Title: Schizosaccharomyces pombe cns1 (Hsp70/Hsp90 co-chaperone cns1)

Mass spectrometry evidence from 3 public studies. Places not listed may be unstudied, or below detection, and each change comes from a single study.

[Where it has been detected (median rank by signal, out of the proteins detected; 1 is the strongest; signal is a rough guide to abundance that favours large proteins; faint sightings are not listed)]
  cultured cells [#1700 of 3000 (2 studies, 1300 to 2100)]

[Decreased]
  phosphate-free medium for 4 h vs before starvation [Schizosaccharomyces pombe whole-cell lysates]: 1.4x
  phosphate-free medium for 8 h vs before starvation [Schizosaccharomyces pombe whole-cell lysates]: 1.6x
  phosphate-free medium for 12 h vs before starvation [Schizosaccharomyces pombe whole-cell lysates]: 1.5x
  phosphate-free medium for 24 h vs before starvation [Schizosaccharomyces pombe whole-cell lysates]: 1.5x